Exosc6 – Exosome complex component MTR3, Rattus norvegicus [D3ZW38]

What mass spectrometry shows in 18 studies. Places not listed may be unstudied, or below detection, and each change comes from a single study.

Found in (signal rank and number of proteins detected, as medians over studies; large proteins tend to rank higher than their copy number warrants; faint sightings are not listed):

- cultured neuronal cells [rank 1400 of 6300 (1 study)]
- heart primordium [rank 2200 of 7200 (1 study)]
- PC12 cells [rank 1600 of 3700 (2 studies, 1600 to 1700)]
- primitive heart tube [rank 2700 of 7100 (1 study)]
- testis [rank 2400 of 5600 (1 study)]
- glomerulus [rank 2700 of 6200 (1 study)]
- lung [rank 3000 of 7600 (2 studies, 2800 to 3100)]
- kidney tubules [rank 2700 of 5900 (1 study)]
- R28 cells [rank 2300 of 4200 (1 study)]
- NR8383 cells [rank 2700 of 6000 (1 study)]
- oligodendrocyte precursor cells [rank 2200 of 3400 (1 study)]
- cardiomyocytes [rank 2500 of 4000 (1 study)]
- bone marrow mesenchymal stromal cells [rank 3400 of 7300 (1 study)]
- kidney [rank 3600 of 7300 (3 studies, 3400 to 4800)]
- INS-1 cells [rank 3000 of 5000 (1 study)]
- neurointermediate lobe of pituitary [rank 4000 of 7000 (1 study)]
- INS-1E cells [rank 4800 of 10000 (1 study)]
- frontal cortex [rank 4700 of 6700 (1 study)]

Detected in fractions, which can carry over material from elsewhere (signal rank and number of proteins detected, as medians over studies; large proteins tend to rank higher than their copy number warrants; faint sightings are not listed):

- INS-1E cells, nucleus [rank 2100 of 9300 (1 study)]

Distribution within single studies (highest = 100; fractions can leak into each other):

- fractions of INS-1E cells: nucleus 100, whole 23, membranes 19, cytoplasm 12

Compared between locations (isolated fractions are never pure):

- Rattus norvegicus INS-1E cells; cytoplasm vs total lysate: 2.6× lower (n=3)
- Rattus norvegicus INS-1E cells; nucleus vs total lysate: 4.1× higher (n=3)
- Rattus norvegicus; testis vs kidney: 1.9× higher (n=4)